Vitis vinifera VIT_08s0007g01980, MPN domain-containing protein

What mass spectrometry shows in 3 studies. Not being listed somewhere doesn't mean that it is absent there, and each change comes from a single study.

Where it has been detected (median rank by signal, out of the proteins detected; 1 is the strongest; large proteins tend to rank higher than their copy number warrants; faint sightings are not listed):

- leaf petiole  #280 of 3900 (1 study)
- leaf petiole (Vitis vinifera with Grapevine red blotch virus)  #330 of 4000 (1 study)
- berry mesocarp  #230 of 1400 (1 study)
- leaf (Vitis vinifera with Grapevine red blotch virus)  #620 of 3000 (1 study)
- berry skin  #380 of 1000 (1 study)
- leaf  #650 of 2900 (1 study)
- berry skin (Vitis vinifera with Vitis berlandieri with Vitis riparia)  #400 of 1000 (1 study)
- berry skin (Vitis vinifera with Vitis labrusca)  #380 of 820 (1 study)
- young leaf (Vitis vinifera with Grapevine red blotch virus)  #950 of 2400 (1 study)
- young leaf  #1000 of 2400 (1 study)

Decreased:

- veraison vs pre-veraison — berry mesocarp of Niagara Rosada grapevine — 2-fold (n=3)
- post-veraison vs pre-veraison — berry mesocarp of Niagara Rosada grapevine — 2.6-fold (n=3)